SCO7655 – Oxidoreductase, Streptomyces coelicolor

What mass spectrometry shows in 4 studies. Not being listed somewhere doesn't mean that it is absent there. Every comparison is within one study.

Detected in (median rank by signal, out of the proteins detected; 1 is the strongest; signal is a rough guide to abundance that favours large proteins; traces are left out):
- cultured cells  #830 of 1900 (4 studies, 550 to 880)

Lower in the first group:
- Streptomyces coelicolor colonies grown on SFM agar | strain 2H1I vs wild type | quantified only in Wild type (n=3)
- Streptomyces coelicolor colonies grown on SFM agar | strain 8H1B vs wild type | quantified only in Wild type (n=3)
- Streptomyces coelicolor colonies grown on SFM agar | strain 9H1A vs wild type | quantified only in Wild type (n=3)
- Streptomyces coelicolor colonies grown on SFM agar | strain 9H1B vs wild type | quantified only in Wild type (n=3)